Gng4 – Guanine nucleotide-binding protein subunit gamma in Rattus norvegicus

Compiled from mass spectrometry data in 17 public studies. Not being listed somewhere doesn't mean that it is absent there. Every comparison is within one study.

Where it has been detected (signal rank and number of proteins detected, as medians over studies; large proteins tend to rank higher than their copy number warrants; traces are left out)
  INS-1E cells	rank 1200 of 6300 (2 studies, 840 to 1500)
  INS-1 cells	rank 1300 of 4600 (1 study)
  spinal cord	rank 1900 of 6700 (2 studies, 1600 to 2300)
  neocortex	rank 1400 of 3300 (1 study)
  medial prefrontal cortex	rank 1900 of 4500 (1 study)
  hippocampus	rank 1900 of 4400 (7 studies, 1100 to 4400)
  brain	rank 1700 of 3300 (3 studies, 1500 to 2200)
  cortical neurons	rank 2600 of 4700 (1 study)
  neurointermediate lobe of pituitary	rank 4400 of 7000 (1 study)

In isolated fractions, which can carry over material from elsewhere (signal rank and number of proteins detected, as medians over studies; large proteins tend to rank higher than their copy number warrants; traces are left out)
  INS-1E cells, membranes	rank 1100 of 9300 (1 study)
  INS-1E cells, nucleus	rank 1600 of 9300 (1 study)

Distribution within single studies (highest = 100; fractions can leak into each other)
  fractions of INS-1E cells: membranes 100, nucleus 78, whole 68, cytoplasm 6

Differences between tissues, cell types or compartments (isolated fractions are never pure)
  Rattus norvegicus INS-1E cells | cytoplasm vs total lysate | 14× lower (n=3)